# Rattus norvegicus Protein Tex30 (Tex30)

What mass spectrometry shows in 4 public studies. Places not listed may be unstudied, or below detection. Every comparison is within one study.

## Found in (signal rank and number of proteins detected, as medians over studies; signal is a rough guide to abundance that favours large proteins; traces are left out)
- testis	#2300 of 5600 (1 study)
- primitive heart tube	#3900 of 7100 (1 study)
- heart primordium	#4900 of 7200 (1 study)
- INS-1E cells	#6100 of 10000 (1 study)

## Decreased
- rat INS-1E insulinoma cells | thapsigargin 200 nM (16 h) vs untreated | 1.6x (n=2)
- rat INS-1E insulinoma cells | thapsigargin 200 nM (24 h) vs untreated | 1.5x (n=2)

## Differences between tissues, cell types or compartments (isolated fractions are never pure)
- Rattus norvegicus | testis vs kidney | quantified only in testis (n=4)